UQCC2, ubiquinol-cytochrome c reductase complex assembly factor 2, Sus scrofa

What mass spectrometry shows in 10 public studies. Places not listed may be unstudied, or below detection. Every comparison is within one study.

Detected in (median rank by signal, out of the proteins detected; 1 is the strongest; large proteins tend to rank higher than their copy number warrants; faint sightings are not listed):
- anterior pituitary cells [no. 2500 of 6400 (1 study)]
- heart left ventricle [no. 1900 of 3500 (1 study)]
- left ventricle [no. 2400 of 5000 (1 study)]
- right ventricle [no. 2400 of 5000 (1 study)]
- right atrium [no. 2500 of 5200 (1 study)]
- granulosa cells [no. 2300 of 3700 (2 studies, 2200 to 2300)]
- pancreatic ductal organoids [no. 3400 of 8300 (1 study)]
- left atrium [no. 2800 of 5200 (1 study)]
- pancreas [no. 3400 of 6500 (2 studies, 2900 to 3900)]
- caudate nucleus [no. 3300 of 5100 (1 study)]
- longissimus dorsi muscle [no. 3400 of 5100 (1 study)]

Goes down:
- 6 months vs 0 months old, small-body Lijiang pigs, in longissimus dorsi muscle of small-body Lijiang pigs: 1.5x (n=3)